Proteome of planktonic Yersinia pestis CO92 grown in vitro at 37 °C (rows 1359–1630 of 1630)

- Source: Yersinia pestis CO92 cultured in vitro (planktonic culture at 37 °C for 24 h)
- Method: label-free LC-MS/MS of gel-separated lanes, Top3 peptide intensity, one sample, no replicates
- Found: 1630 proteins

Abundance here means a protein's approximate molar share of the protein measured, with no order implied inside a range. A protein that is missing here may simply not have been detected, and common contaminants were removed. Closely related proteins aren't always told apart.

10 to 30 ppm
gene	name
arcB	Aerobic respiration control sensor protein
argC	N-acetyl-gamma-glutamyl-phosphate reductase
aroP	Aromatic amino acid transport protein
astC	Succinylornithine transaminase
avtA	Valine--pyruvate aminotransferase
b3792	Putative lipopolysaccharide biosynthesis protein
basR	Two-component system response regulator
btuC	Vitamin B12 import system permease protein BtuC
celB	Permease IIC component
cyoE	Protoheme IX farnesyltransferase
cysJ	Sulfite reductase [NADPH] flavoprotein alpha-component
cysT	Sulfate transport system permease protein CysT
darP	Dual-action ribosomal maturation protein DarP
deoR	Deoxyribose operon repressor
dinG	Putative ATP-dependent helicase DinG
efeO	Iron uptake system component EfeO
epd	D-erythrose-4-phosphate dehydrogenase
epmA	Elongation factor P--(R)-beta-lysine ligase
fadA	3-ketoacyl-CoA thiolase
fadH	2,4-dienoyl-CoA reductase
ftsW	Cell wall polymerase
galE	UDP-glucose 4-epimerase
glnE	Bifunctional glutamine synthetase adenylyltransferase/adenylyl-removing enzyme
gloB	Hydroxyacylglutathione hydrolase
grxA	Glutaredoxin 1
hcp	Hydroxylamine reductase
hemD	Uroporphyrinogen-III synthase
hisA	1-(5-phosphoribosyl)-5-[(5-phosphoribosylamino)methylideneamino] imidazole-4-carboxamide isomerase
hisC	Histidinol-phosphate aminotransferase
hisF	Imidazole glycerol phosphate synthase subunit HisF
hisH	Imidazole glycerol phosphate synthase subunit HisH
hutC	HutC protein
ilvB	Acetolactate synthase
ilvD	Dihydroxy-acid dehydratase
irp3	Yersiniabactin biosynthetic protein YbtU
iscR	HTH-type transcriptional regulator IscR
ispE	4-diphosphocytidyl-2-C-methyl-D-erythritol kinase
kdpB	Potassium-transporting ATPase ATP-binding subunit
kdsC	3-deoxy-D-manno-octulosonate 8-phosphate phosphatase KdsC
kefB	Glutathione-regulated potassium-efflux system protein KefB
leuA	2-isopropylmalate synthase
leuB	3-isopropylmalate dehydrogenase
lexA	LexA repressor
ltaA	L-allo-threonine aldolase
malF	Maltose/maltodextrin transport system permease protein MalF
metAS	Homoserine O-succinyltransferase
metE	5-methyltetrahydropteroyltriglutamate--homocysteine methyltransferase
modA	Molybdate-binding periplasmic protein
mtlR	Mannitol operon repressor
mutH	DNA mismatch repair protein MutH
mutM	Formamidopyrimidine-DNA glycosylase
nadA	Quinolinate synthase
nirB	Nitrite reductase
nmpB	Phosphate regulon sensor protein PhoR
nrdF	Ribonucleoside-diphosphate reductase subunit beta
nth	Endonuclease III
nudK	GDP-mannose pyrophosphatase
nuoE	NADH dehydrogenase I subunit E
oppD	Oligopeptide transport ATP-binding protein
oppF	Oligopeptide transport ATP-binding protein
pabC	4-amino-4-deoxychorismate lyase
perM	Putative membrane protein
pgpB	Phosphatidylglycerophosphatase B
phoH	Putative phosphate starvation-inducible protein
pps	Phosphoenolpyruvate synthase
priA	Primosomal protein n
priB	Replication restart protein PriB
pstB1	Phosphate import ATP-binding protein PstB 1
purE	N5-carboxyaminoimidazole ribonucleotide mutase
ravA	Regulatory ATPase RavA
rnd	Ribonuclease D
rnt	Ribonuclease T
rpoE	RNA polymerase sigma E factor
rpoZ	DNA-directed RNA polymerase subunit omega
rsmG	Ribosomal RNA small subunit methyltransferase G
rsuA	Ribosomal small subunit pseudouridine synthase A
sanA	Putative exported protein
sapB	Peptide transport system permease protein
sapD	Peptide transport system ATP-binding protein
sfuA	Iron(III)-binding periplasmic protein
smp	Protein Smp
syd	Protein Syd
tadA	tRNA-specific adenosine deaminase
tatB	Sec-independent protein translocase protein TatB
terY	Putative tellurium resistance protein
trmB	tRNA (guanine-N(7)-)-methyltransferase
trmD	tRNA (guanine-N(1)-)-methyltransferase
ubiC	Chorismate pyruvate-lyase
xerC	Tyrosine recombinase XerC
yadS	Putative membrane protein
ybbA	Putative ABC transporter ATP-binding protein
ybtE	Salicyl-AMP ligase YbtE
yeiB	Putative exported protein
yfeY	Putative lipoprotein
yggE	Putative exported protein
yihI	Der GTPase-activating protein YihI
YPMT1.40c	Putative exonuclease subunit 2
YPO0013a	Uncharacterized protein
YPO0081	Putative membrane transport protein
YPO0084	Possible transcriptional regulator
YPO0252	Putative membrane protein
YPO0288	Putative exported protein
YPO0315	Putative regulatory protein
YPO0341	Putative TetR-family regulatory protein
YPO0433	Uncharacterized protein
YPO0445	Uncharacterized protein
YPO0502	Uncharacterized protein
YPO0651	Putative exported protein
YPO0667	Uncharacterized protein
YPO0679	AraC-family regulatory protein
YPO0680	Putative DedA-family membrane protein
YPO0860	Sugar-binding periplasmic protein
YPO0874	Uncharacterized protein
YPO0913	5-formyltetrahydrofolate cyclo-ligase
YPO0927	Putative lipoprotein
YPO1064	Rho-binding antiterminator
YPO1080	Uncharacterized protein
YPO1249	Putative bacteriophage protein GP46
YPO1257	Uncharacterized protein
YPO1308	Putative LysR-family transcriptional regulatory protein
YPO1311	Putative FecCD-family membrane transport protein
YPO1312	Putative siderophore ABC transporter, ATP-binding subunit
YPO1330	Uncharacterized protein
YPO1356	Putative membrane protein
YPO1363	Putative virulence factor
YPO1407	Putative exported protein
YPO1417	Putative iron-sulfur binding protein
YPO1446	Acylphosphatase
YPO1451	Putative oxidoreductase
YPO1503	Putative LysR-family transcriptional regulatory protein
YPO1671	Putative DNA-binding protein
YPO1689	Putative lipoprotein
YPO1703	Uncharacterized protein
YPO1719	Putative sugar-binding protein
YPO1733	Uncharacterized protein
YPO1849	Uncharacterized protein
YPO1932	Putative sugar transporter
YPO1943	102 kbases unstable region: from 1 to 119443
YPO1946	ABC transporter, ATP-binding protein
YPO1950	Putative peptidase
YPO2047	VOC family protein
YPO2172	UPF0225 protein YPO2172/y2149/YP_1971
YPO2181	UPF0056 inner membrane protein
YPO2243	Putative AraC-family transcriptional regulatory protein
YPO2310	Metal-dependent carboxypeptidase
YPO2328	Putative membrane protein
YPO2388	LysR-family transcriptional regulatory protein
YPO2410	Putative phosphoenolpyruvate synthase regulatory protein
YPO2449	Putative LuxR-family regulatory protein
YPO2511	Putative exported protein
YPO2600	UPF0250 protein YPO2600/y1174/YP_1113
YPO2661	Putative membrane protein
YPO2874	Putative membrane protein
YPO2938	Uncharacterized protein
YPO3083	Uncharacterized protein
YPO3121	Nucleoid-associated protein YPO3121/y1061/YP_0808
YPO3130	Uncharacterized protein
YPO3149	Uncharacterized protein
YPO3170	Nucleotide-binding protein YPO3170
YPO3263	Probable sugar transporter
YPO3308	Putative competence-damaged protein
YPO3378	Nucleoside triphosphate pyrophosphohydrolase
YPO3480	Ubiquinone biosynthesis protein UbiV
YPO3548	Putative exported protein
YPO3564	Cell division protein ZapE
YPO3618	Putative oxidoreductase
YPO3650	Putative metabolite transport protein
YPO3842	Putative haloacid dehalogenase-like hydrolase
YPO3903	UPF0438 protein YifE
YPO3917	Putative pyridine nucleotide-disulphide oxidoreductase
YPO4045	Putative membrane protein
yrbG	Putative sodium/calcium exchanger protein

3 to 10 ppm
gene	protein_name
artQ	Arginine transport system permease protein
baeR	Two-component system response regulator
barA	Histidine kinase
btuE	Glutathione peroxidase
dadA	D-amino acid dehydrogenase
dut	Deoxyuridine 5'-triphosphate nucleotidohydrolase
elaB	Putative membrane protein
fadB	Fatty acid oxidation complex subunit alpha
fdx	2Fe-2S ferredoxin
fhuB	Ferrichrome transport system permease protein FhuB
ftsQ	Cell division protein FtsQ
glnP	Putative glutamine transport system permease
glnQ	Putative glutamine transport ATP-binding protein
hdfR	HTH-type transcriptional regulator HdfR
hupA	DNA-binding protein HU-alpha
ihfB	Integration host factor subunit beta
ilvC	Ketol-acid reductoisomerase (NADP(+))
ilvY	LysR-family transcriptional regulatory protein
iutA	Putative ferric siderophore receptor
livG	High-affinity branched-chain amino acid transport, ATP-binding protein
livM	High-affinity branched-chain amino acid transport system, permease protein
malT	HTH-type transcriptional regulator MalT
matP	Macrodomain Ter protein
modE	Transcriptional regulator ModE
mtgA	Biosynthetic peptidoglycan transglycosylase
nagZ	Beta-hexosaminidase
nanK	N-acetylmannosamine kinase
nrdE	Ribonucleoside-diphosphate reductase
oppB	Oligopeptide transport system permease protein
pdxA	4-hydroxythreonine-4-phosphate dehydrogenase
potH	Putrescine transport system permease protein
pqiA	Putative paraquat-inducible protein A
prmC	Release factor glutamine methyltransferase
proU	Glycine betaine-binding periplasmic protein
pstC	Putative phosphate transport system permease
rpsU	Small ribosomal subunit protein bS21
sgrR	HTH-type transcriptional regulator SgrR
ssuB	Aliphatic sulfonates import ATP-binding protein SsuB
ssuD	Alkanesulfonate monooxygenase
stf	Putative bacteriophage tail fiber protein
thiG	Thiazole synthase
tmaR	Pole-localizer protein TmaR
tnp	Transposase for the IS1541 insertion element
trkA	Trk system potassium uptake protein TrkA
ugpB	sn-glycerol-3-phosphate-binding periplasmic protein UgpB
ugpC	sn-glycerol-3-phosphate import ATP-binding protein UgpC
uhpC	Putative regulatory protein
ureD	Putative urease accessory protein UreD
ybiB	Putative glycosyl transferase
ybtT	YbtT protein
yebY	Putative exported protein
yegP	UPF0339 protein YegP
yfeA	Iron-binding protein YfeA
yfiQ	Putative acetyltransferase
yiaD	Putative lipoprotein
YPMT1.70	Putative resolvase
YPO0406	Putative exported protein
YPO0683	Biopolymer transport protein ExbD
YPO0936	UPF0301 protein YPO0936/y3322/YP_3506
YPO0959	Putative sugar ABC transporter periplasmic binding protein
YPO1009	Peptidase T-like protein YPO1009/y3403/YP_3421
YPO1186	Uncharacterized protein
YPO1198	Putative ABC transport ATP-binding subunit
YPO1238	Uncharacterized protein
YPO1265	Putative DEAD box helicase family protein
YPO1443	Uncharacterized protein
YPO1515	Putative multidrug resistance protein
YPO1616	UPF0227 protein YPO1616/y1776/YP_2238
YPO1747	Purine nucleoside phosphorylase
YPO1960	Putative GntR-family regulatory protein
YPO2039	Putative lipoprotein
YPO2152	UPF0229 protein YPO2152/y2169/YP_1953
YPO2244	Putative iron-sulfur binding NADH dehydrogenase
YPO2247	Putative membrane protein
YPO2332	Protein MgtC
YPO2378	TetR-family transcriptional regulatory protein
YPO2505	Putative membrane protein
YPO2562	Putative haloacid dehalogenase-like hydrolase
YPO2727	Uncharacterized protein
YPO3043	Efflux pump membrane transporter
YPO3058	Putative membrane protein
YPO3147	Putative Pyridoxal-phosphate dependent protein
YPO3211	Fructokinase
YPO3259	Putative rpiR-family transcriptional regulatory protein
YPO3476	Putative acetyltransferase
YPO3528	Putative exported protein
YPO3699	Putative exported protein
YPO3791	Putative membrane protein
YPO3816	Ribosomal RNA small subunit methyltransferase D
YPO3820	Putative P-type cation-translocating membrane ATPase
YPO3835	Uncharacterized protein
YPO3962	Sugar-binding transport protein
YPO3985	Putative membrane protein
YPO4110	ABC transporter permease
yqaB	Putative hydrolase

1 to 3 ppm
gene_name	protein
ccmA	Cytochrome c biogenesis ATP-binding export protein CcmA
tyrB	Aromatic-amino-acid aminotransferase
YPO1248	Putative bacteriophage (Baseplate assembly) protein
YPO2407	D-2-hydroxyglutarate dehydrogenase
YPO3017	Putative rpiR-family transcriptional regulatory protein